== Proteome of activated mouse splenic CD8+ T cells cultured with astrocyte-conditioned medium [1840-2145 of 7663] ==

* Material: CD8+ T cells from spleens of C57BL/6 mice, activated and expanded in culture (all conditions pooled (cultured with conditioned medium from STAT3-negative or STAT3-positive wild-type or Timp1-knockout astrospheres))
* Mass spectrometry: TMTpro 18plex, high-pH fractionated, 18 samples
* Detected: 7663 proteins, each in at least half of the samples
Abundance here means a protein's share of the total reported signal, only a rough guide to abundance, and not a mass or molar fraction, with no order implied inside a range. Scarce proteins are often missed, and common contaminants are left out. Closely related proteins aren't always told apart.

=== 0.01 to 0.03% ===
Abcc4 (ATP-binding cassette sub-family C member 4); Abcf3 (ATP-binding cassette sub-family F member 3); Abhd16a (Phosphatidylserine lipase ABHD16A); Ablim1 (Actin-binding LIM protein 1); Acad10 (Acyl-CoA dehydrogenase family member 10); Acadsb (Short/branched chain specific acyl-CoA dehydrogenase, mitochondrial); Acot9/Acot10 (Acyl-coenzyme A thioesterase 9, mitochondrial); Acox1 (Peroxisomal acyl-coenzyme A oxidase 1); Acsl1 (Long-chain-fatty-acid--CoA ligase 1); Actr10 (Actin-related protein 10); Adprh (ADP-ribosylhydrolase ARH1); Adss1 (Adenylosuccinate synthetase isozyme 1); Agpat4 (1-acyl-sn-glycerol-3-phosphate acyltransferase delta); Aimp2 (Aminoacyl tRNA synthase complex-interacting multifunctional protein 2); Akap8 (A-kinase anchor protein 8); Aldh1b1 (Aldehyde dehydrogenase X, mitochondrial); Aldoc (Fructose-bisphosphate aldolase C); Alg5 (Dolichyl-phosphate beta-glucosyltransferase); Anapc1 (Anaphase-promoting complex subunit 1).
Arfgef1 (Brefeldin A-inhibited guanine nucleotide-exchange protein 1); Arglu1 (Arginine and glutamate-rich protein 1); Arhgap9 (ArhGAP9); Arpc3 (Actin-related protein 2/3 complex subunit 3); Aspscr1 (Tether containing UBX domain for GLUT4); Atad5 (ATPase family AAA domain-containing protein 5); Atl2 (Atlastin-2); B2m (Beta-2-microglobulin); Bcat2 (Branched-chain-amino-acid aminotransferase, mitochondrial); Btf3 (Transcription factor BTF3); Bub3 (Mitotic checkpoint protein BUB3); Bysl (Bystin); Camk4 (Calcium/calmodulin-dependent protein kinase type IV); Cbl (E3 ubiquitin-protein ligase CBL); Cbr3 (Carbonyl reductase [NADPH] 3); Cbx5 (Chromobox protein homolog 5); Cdk13 (Cyclin-dependent kinase 13); Cdk17 (Cyclin-dependent kinase 17); Cdk5rap3 (CDK5 regulatory subunit-associated protein 3).
Cdk7 (Cyclin-dependent kinase 7); Cdk9 (Cyclin-dependent kinase 9); Cep131 (Centrosomal protein of 131 kDa); Chordc1 (Cysteine and histidine-rich domain-containing protein 1); Clta (Clathrin light chain A); Cnn2 (Calponin-2); Cnot3 (CCR4-NOT transcription complex subunit 3); Cntrl (Centriolin); Cog1 (Conserved oligomeric Golgi complex subunit 1); Cog4 (Conserved oligomeric Golgi complex subunit 4); Cops6 (COP9 signalosome complex subunit 6); Cox5b (Cytochrome c oxidase subunit 5B, mitochondrial); Crk (Adapter molecule crk); Crmp1 (Dihydropyrimidinase-related protein 1); Crybg1 (Crystallin beta-gamma domain containing 1); Ctbp1 (C-terminal-binding protein 1); Ctc1 (CST complex subunit CTC1); Ctcf (Transcriptional repressor CTCF); Ctnnb1 (Catenin beta-1).
Ctsa (Lysosomal protective protein); Cttnbp2nl (CTTNBP2 N-terminal-like protein); Cyfip1 (Cytoplasmic FMR1-interacting protein 1); Cyp20a1 (Cytochrome P450 20A1); Cyp51a1 (Lanosterol 14-alpha demethylase); Dcaf8 (DDB1- and CUL4-associated factor 8); Dct (L-dopachrome tautomerase); Ddi2 (Protein DDI1 homolog 2); Ddx10 (Probable ATP-dependent RNA helicase DDX10); Ddx41 (Probable ATP-dependent RNA helicase DDX41); Dhx16 (Pre-mRNA-splicing factor ATP-dependent RNA helicase DHX16); Dlg1 (Disks large homolog 1); Dmxl2 (DmX-like protein 2); Dnaja3 (DnaJ homolog subfamily A member 3, mitochondrial); Dstn (Destrin); Edc3 (Enhancer of mRNA-decapping protein 3); Edf1 (Endothelial differentiation-related factor 1); Eefsec (Selenocysteine-specific elongation factor); Eif2b2 (Translation initiation factor eIF2B subunit beta).
Eif2b5 (Translation initiation factor eIF2B subunit epsilon); Eif2d (Eukaryotic translation initiation factor 2D); Eogt (EGF domain-specific O-linked N-acetylglucosamine transferase); Ep300 (Histone acetyltransferase p300); Eps15 (Epidermal growth factor receptor substrate 15); Evl (Ena/VASP-like protein); Exoc3 (Exocyst complex component 3); Exoc7 (Exocyst complex component 7); Exosc6 (Exosome complex component MTR3); Exosc8 (Exosome complex component RRP43); Fen1 (Flap endonuclease 1); Flot1 (Flotillin-1); Fmr1 (Fragile X messenger ribonucleoprotein 1); Fscn1 (Fascin); Fth1 (Ferritin heavy chain); G3bp1 (Ras GTPase-activating protein-binding protein 1); Gbp5 (Guanylate-binding protein 5); Gemin4 (Gem (Nuclear organelle) associated protein 4); Ggt1 (Glutathione hydrolase 1 proenzyme).
Gk (Glycerol kinase); Gpd1l (Glycerol-3-phosphate dehydrogenase 1-like protein); Gpnmb (Transmembrane glycoprotein NMB); Grap2 (GRB2-related adaptor protein 2); Gstm1 (Glutathione S-transferase Mu 1); Guf1 (Translation factor Guf1, mitochondrial); H1-1 (Histone H1.1); H1-4 (Histone H1.4); Haus6 (HAUS augmin-like complex, subunit 6); Hdac2 (Histone deacetylase 2); Hdgfl2 (Hepatoma-derived growth factor-related protein 2); Heatr5b (HEAT repeat-containing protein 5B); Hexa (Beta-hexosaminidase subunit alpha); Hexim1 (Protein HEXIM1); Hibch (3-hydroxyisobutyryl-CoA hydrolase, mitochondrial); Hm13 (Signal peptide peptidase); Hpf1 (Histone PARylation factor 1); Hs1bp3 (HCLS1-binding protein 3); Htt (Huntingtin).
Igbp1 (Immunoglobulin-binding protein 1); Ikbkb (Inhibitor of nuclear factor kappa-B kinase subunit beta); Ilkap (Integrin-linked kinase-associated serine/threonine phosphatase 2C); Ints6 (Integrator complex subunit 6); Irgm2 (Immunity-related GTPase family M protein 2); Itga5 (Integrin alpha-5); Itpr3 (Inositol 1,4,5-trisphosphate-gated calcium channel ITPR3); Keap1 (Kelch-like ECH-associated protein 1); Kif13b (Kinesin family member 13B); Kif3b (Kinesin-like protein KIF3B); Kin (DNA/RNA-binding protein KIN17); Lck (Proto-oncogene tyrosine-protein kinase LCK); Lemd2 (LEM domain-containing protein 2); Lemd3 (Inner nuclear membrane protein Man1); Lonp2 (Lon protease homolog 2, peroxisomal); Lpp (Lipoma-preferred partner homolog); Luzp1 (Leucine zipper protein 1); Lyar (Cell growth-regulating nucleolar protein); Mad2l1 (Mitotic spindle assembly checkpoint protein MAD2A).
Magt1 (Dolichyl-diphosphooligosaccharide--protein glycosyltransferase subunit MAGT1); Man2b1 (Lysosomal alpha-mannosidase); Map2k3 (Dual specificity mitogen-activated protein kinase kinase 3); Mapk14 (Mitogen-activated protein kinase 14); Mapk3 (Mitogen-activated protein kinase 3); Med1 (Mediator of RNA polymerase II transcription subunit 1); Mios (GATOR2 complex protein MIOS); Mon2 (Protein MON2 homolog); Mpst (3-mercaptopyruvate sulfurtransferase); Mri1 (Methylthioribose-1-phosphate isomerase); Mrpl13 (Large ribosomal subunit protein uL13m); Mrpl19 (Large ribosomal subunit protein bL19m); Mrpl2 (Large ribosomal subunit protein uL2m); Mrpl39 (Large ribosomal subunit protein mL39); Mrps25 (Small ribosomal subunit protein mS25); Mtch1 (Mitochondrial carrier homolog 1); Mtch2 (Mitochondrial carrier homolog 2); Mtco2 (Cytochrome c oxidase subunit 2); Mtif2 (Translation initiation factor IF-2, mitochondrial).
Mtmr2 (Phosphatidylinositol-3,5-bisphosphate 3-phosphatase MTMR2); Napa (Alpha-soluble NSF attachment protein); Ndufb9 (NADH dehydrogenase [ubiquinone] 1 beta subcomplex subunit 9); Ndufs3 (NADH dehydrogenase [ubiquinone] iron-sulfur protein 3, mitochondrial); Ngly1 (Peptide-N(4)-(N-acetyl-beta-glucosaminyl)asparagine amidase); Nle1 (Notchless protein homolog 1); Nmd3 (60S ribosomal export protein NMD3); Nme1 (Nucleoside diphosphate kinase A); Nosip (Nitric oxide synthase-interacting protein); Nsd2 (Histone-lysine N-methyltransferase NSD2); Nt5c3a (Cytosolic 5'-nucleotidase 3A); Nt5dc2 (5'-nucleotidase domain containing 2); Nt5dc3 (5'-nucleotidase domain-containing protein 3); Nudt9 (ADP-ribose pyrophosphatase, mitochondrial); Nufip2 (FMR1-interacting protein NUFIP2); Os9 (Protein OS-9); Otulin (Ubiquitin thioesterase otulin); Oxnad1 (Oxidoreductase NAD-binding domain-containing protein 1); P10404 (MLV-related proviral Env polyprotein).
P3h1 (Prolyl 3-hydroxylase 1); Pacs1 (Phosphofurin acidic cluster sorting protein 1); Pak2 (Serine/threonine-protein kinase PAK 2); Pals2 (Protein PALS2); Parn (Poly(A)-specific ribonuclease PARN); Pc (Pyruvate carboxylase, mitochondrial); Pck2 (Phosphoenolpyruvate carboxykinase [GTP], mitochondrial); Pcyt2 (Ethanolamine-phosphate cytidylyltransferase); Pdcd10 (Programmed cell death protein 10); Pde12 (2',5'-phosphodiesterase 12); Pdk3 ([Pyruvate dehydrogenase (acetyl-transferring)] kinase isozyme 3, mitochondrial); Pex19 (Peroxisomal biogenesis factor 19); Pgrmc1 (Membrane-associated progesterone receptor component 1); Phgdh (D-3-phosphoglycerate dehydrogenase); Phip (PH-interacting protein); Pigt (GPI-anchor transamidase component PIGT); Pkn1 (Serine/threonine-protein kinase N1); Pkn2 (Serine/threonine-protein kinase N2); Plcb3 (1-phosphatidylinositol 4,5-bisphosphate phosphodiesterase beta-3).
Plin3 (Perilipin-3); Plk1 (Serine/threonine-protein kinase PLK1); Plod2 (Procollagen-lysine,2-oxoglutarate 5-dioxygenase 2); Plxnb2 (Plexin-B2); Pnkp (Bifunctional polynucleotide phosphatase/kinase); Poglut2 (Protein O-glucosyltransferase 2); Pola2 (DNA polymerase alpha subunit B); Pold3 (DNA polymerase delta subunit 3); Ppil2 (RING-type E3 ubiquitin-protein ligase PPIL2); Ppme1 (Protein phosphatase methylesterase 1); Ppp1r21 (Protein phosphatase 1 regulatory subunit 21); Prc1 (Protein regulator of cytokinesis 1); Prcc (Papillary Renal Cell carcinoma (Translocation-associated)); Prkg1 (cGMP-dependent protein kinase 1); Prpf18 (Pre-mRNA-splicing factor 18); Prpf38b (Pre-mRNA-splicing factor 38B); Prpsap1 (Phosphoribosyl pyrophosphate synthase-associated protein 1); Psmb10 (Proteasome subunit beta type-10); Psmd5 (26S proteasome non-ATPase regulatory subunit 5).
Psme3 (Proteasome activator complex subunit 3); Ptbp3 (Polypyrimidine tract-binding protein 3); Ptges3 (Prostaglandin E synthase 3); Ptk2 (Focal adhesion kinase 1); Ptpa (Serine/threonine-protein phosphatase 2A activator); Pura (Transcriptional activator protein Pur-alpha); Q91V76 (Ester hydrolase C11orf54 homolog); Qdpr (Dihydropteridine reductase); QNG1 (Queuosine 5'-phosphate N-glycosylase/hydrolase); Rabgap1 (Rab GTPase-activating protein 1); Rap2b (Ras-related protein Rap-2b); Rasa1 (Ras GTPase-activating protein 1); Raver1 (Ribonucleoprotein PTB-binding 1); Rbbp5 (Retinoblastoma-binding protein 5); Rbm15 (RNA-binding protein 15); Rbm5 (RNA-binding protein 5); Rbm6 (RNA binding motif protein 6); Rcsd1 (CapZ-interacting protein); Recql (ATP-dependent DNA helicase Q1).
Reps1 (RalBP1-associated Eps domain-containing protein 1); Rpa2 (Replication protein A 32 kDa subunit); Rpl12 (Large ribosomal subunit protein uL11); Rpl24 (Large ribosomal subunit protein eL24); Rpl31 (Large ribosomal subunit protein eL31); Rpl7 (Large ribosomal subunit protein uL30); Rprd2 (Regulation of nuclear pre-mRNA domain-containing protein 2); Rps10 (Small ribosomal subunit protein eS10); RtcA (RNA 3'-terminal phosphate cyclase); Rtkn (Rhotekin); Sash3 (SAM and SH3 domain-containing protein 3); Scaf8 (SR-related and CTD-associated factor 8); Sdf2l1 (Stromal cell-derived factor 2-like protein 1); Sec23a (Protein transport protein Sec23A); Sec62 (Translocation protein SEC62); Sema4a (Semaphorin-4A); Sfn (14-3-3 protein sigma); Sfxn1 (Sideroflexin-1); Sfxn3 (Sideroflexin-3).
Sipa1 (Signal-induced proliferation-associated protein 1); Sipa1l1 (Signal-induced proliferation-associated 1-like protein 1); Skic2 (Superkiller complex protein 2); Smap2 (Stromal membrane-associated protein 2); Smarcb1 (SWI/SNF-related matrix-associated actin-dependent regulator of chromatin subfamily B member 1); Smg1 (Serine/threonine-protein kinase SMG1); Snrpb2 (U2 small nuclear ribonucleoprotein B''); Snrpd1 (Small nuclear ribonucleoprotein Sm D1); Sorbs3 (Vinexin); Sp100 (Nuclear autoantigen Sp-100); Sparc (SPARC); Spart (Spartin); Srfbp1 (Serum response factor-binding protein 1); Ssr4 (Translocon-associated protein subunit delta); Stat4 (Signal transducer and activator of transcription 4); Stau1 (Double-stranded RNA-binding protein Staufen homolog 1); Sting1 (Stimulator of interferon genes protein); Stoml2 (Stomatin-like protein 2, mitochondrial); Stt3b (Dolichyl-diphosphooligosaccharide--protein glycosyltransferase subunit STT3B).
Suclg1 (Succinate--CoA ligase [ADP/GDP-forming] subunit alpha, mitochondrial); Sun1 (SUN domain-containing protein 1); Swap70 (Switch-associated protein 70); Synj1 (Synaptojanin-1); Synpo (Synaptopodin); Tbc1d1 (TBC1 domain family member 1); Tbc1d9b (TBC1 domain family member 9B); Tcirg1 (V-type proton ATPase subunit a); Thy1 (Thy-1 membrane glycoprotein); Timeless (Protein timeless homolog); Timm44 (Mitochondrial import inner membrane translocase subunit TIM44); Tm9sf4 (Transmembrane 9 superfamily member 4); Tmem87a (Transmembrane protein 87A); Tp53bp1 (TP53-binding protein 1); Tpm4 (Tropomyosin alpha-4 chain); Tra2a (Transformer-2 protein homolog alpha); Trip13 (Pachytene checkpoint protein 2 homolog); Tubgcp2 (Gamma-tubulin complex component 2); Tulp3 (Tubby-related protein 3).
Twf2 (Twinfilin-2); Tyms (Thymidylate synthase); Tyrp1 (5,6-dihydroxyindole-2-carboxylic acid oxidase); U2af1 (Splicing factor U2AF 35 kDa subunit); Ube2z (Ubiquitin-conjugating enzyme E2 Z); Ubr1 (E3 ubiquitin-protein ligase UBR1); Ubr7 (Putative E3 ubiquitin-protein ligase UBR7); Uchl1 (Ubiquitin carboxyl-terminal hydrolase isozyme L1); Uchl3/Uchl4 (Ubiquitin carboxyl-terminal hydrolase isozyme L3); Uqcrfs1 (Cytochrome b-c1 complex subunit Rieske, mitochondrial); Virma (Protein virilizer homolog); Vps35l (VPS35 endosomal protein-sorting factor-like); Vps53 (Vacuolar protein sorting-associated protein 53 homolog); Wdr18 (WD repeat-containing protein 18); Wdr26 (WD repeat-containing protein 26); Wdr74 (WD repeat-containing protein 74); Wdr82 (WD repeat-containing protein 82); Wls (Protein wntless homolog); Xrcc1 (DNA repair protein XRCC1).
Ythdc1 (YTH domain-containing protein 1); Zmynd8 (Zinc finger, MYND-type containing 8).